**Rmet_2022 (Enoyl-CoA hydratase/isomerase), Cupriavidus metallidurans [Q1LLS5]**

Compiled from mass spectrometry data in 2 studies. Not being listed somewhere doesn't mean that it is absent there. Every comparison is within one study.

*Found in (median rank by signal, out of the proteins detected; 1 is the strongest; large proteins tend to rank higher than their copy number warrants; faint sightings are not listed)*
- cultured cells  #900 of 1900 (2 studies, 810 to 990)

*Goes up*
- Cupriavidus metallidurans CH34 cells in mineral water; copper (5 days) vs untreated: 3.4× (n=3)
- Cupriavidus metallidurans CH34 cells in mineral water; copper ions (3 days) vs untreated: 6.7× (n=3)